Title: Family with sequence similarity 210 member B (FAM210B) in Sus scrofa

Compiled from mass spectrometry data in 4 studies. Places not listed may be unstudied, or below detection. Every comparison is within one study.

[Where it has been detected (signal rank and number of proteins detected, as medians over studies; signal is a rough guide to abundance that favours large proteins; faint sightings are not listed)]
- anterior pituitary cells: no. 1500 of 6400 (1 study)
- heart: no. 1400 of 2400 (1 study)
- heart left ventricle: no. 2100 of 3500 (1 study)
- pancreatic ductal organoids: no. 5300 of 8300 (1 study)